Mycobacteroides abscessus MAB_2824c (Putative integration host factor (MihF))

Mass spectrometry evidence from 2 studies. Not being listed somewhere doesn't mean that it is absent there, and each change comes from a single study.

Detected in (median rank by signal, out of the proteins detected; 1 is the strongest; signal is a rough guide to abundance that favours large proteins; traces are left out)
* cultured cells — rank 9 of 2700 (1 study)

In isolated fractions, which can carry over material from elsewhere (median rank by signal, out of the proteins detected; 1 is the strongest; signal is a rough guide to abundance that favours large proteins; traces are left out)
* cultured cells, extracellular vesicles — rank 3 of 89 (1 study)
* 16HBE14o- cells, microvesicles (Homo sapiens with Mycobacteroides abscessus) — rank 26 of 4500 (1 study)